NAGA, Alpha-galactosidase, Sus scrofa [A0A287BPG3]

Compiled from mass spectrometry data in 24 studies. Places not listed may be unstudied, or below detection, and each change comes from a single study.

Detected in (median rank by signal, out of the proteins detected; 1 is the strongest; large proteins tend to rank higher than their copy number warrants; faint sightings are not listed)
kidney [#260 of 3300 (1 study)]
pituitary gland [#480 of 6400 (1 study)]
skeletal muscle [#470 of 3000 (1 study)]
sperm [#390 of 1700 (1 study)]
sperm [#410 of 1800 (1 study)]
liver [#880 of 5600 (1 study)]
lung [#1100 of 4600 (1 study)]
glomerulus [#620 of 1400 (1 study)]
peripheral blood mononuclear cells [#910 of 2800 (1 study)]
granulosa cells [#1300 of 4300 (1 study)]
endometrium [#1500 of 5100 (1 study)]
pancreatic ductal organoids [#1900 of 8300 (1 study)]
lung [#1400 of 4200 (2 studies)]
airway leukocytes [#1100 of 2400 (1 study)]
breast [#1200 of 2200 (1 study)]
fermented sausage (Sus scrofa with Lactococcus lactis) [#1100 of 1900 (1 study)]
pancreas [#2300 of 6500 (2 studies, 2000 to 2700)]
artery [#1400 of 2100 (1 study)]
jejunum [#1800 of 3500 (1 study)]
longissimus dorsi muscle [#2300 of 5100 (1 study)]
distal colon [#1900 of 3200 (1 study)]
lung lower lobe [#2000 of 3200 (1 study)]
stomach pylorus [#1900 of 3000 (1 study)]
anterior pituitary cells [#3000 of 6400 (1 study)]
lung upper lobe [#2000 of 2900 (1 study)]
caudate nucleus [#2800 of 5100 (1 study)]
cerebral cortex [#2800 of 4600 (1 study)]
right atrium [#3600 of 5200 (1 study)]
left atrium [#3600 of 5200 (1 study)]

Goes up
Duchenne muscular dystrophy model (DMD exon 52 deletion) vs wild type, in skeletal muscle (tibialis cranialis) of 3.5-month-old pigs: 2x (n=3)

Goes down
6 months vs 0 months old, large-body Lijiang pigs, in longissimus dorsi muscle of large-body Lijiang pigs: 2.6x (n=3)
6 months vs 0 months old, small-body Lijiang pigs, in longissimus dorsi muscle of small-body Lijiang pigs: 3.1x (n=3)